EGM_20523, NADH dehydrogenase [ubiquinone] 1 alpha subcomplex subunit 7 in Macaca fascicularis

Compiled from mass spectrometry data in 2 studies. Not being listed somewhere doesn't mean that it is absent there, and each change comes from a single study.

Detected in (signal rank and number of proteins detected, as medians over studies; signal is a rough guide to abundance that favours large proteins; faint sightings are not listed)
- cerebral cortex [no. 760 of 5300 (1 study)]
- spinal cord [no. 880 of 5200 (1 study)]
- liver [no. 1900 of 4300 (1 study)]